## Sus scrofa Unc-93 homolog B1, TLR signaling regulator (UNC93B1) [A0A5G2QE64]

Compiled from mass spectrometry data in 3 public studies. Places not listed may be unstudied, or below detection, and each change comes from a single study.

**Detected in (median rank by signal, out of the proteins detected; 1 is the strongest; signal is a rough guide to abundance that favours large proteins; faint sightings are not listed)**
- anterior pituitary cells — #2600 of 6400 (1 study)
- endometrium — #2800 of 5100 (1 study)
- liver — #3500 of 5600 (1 study)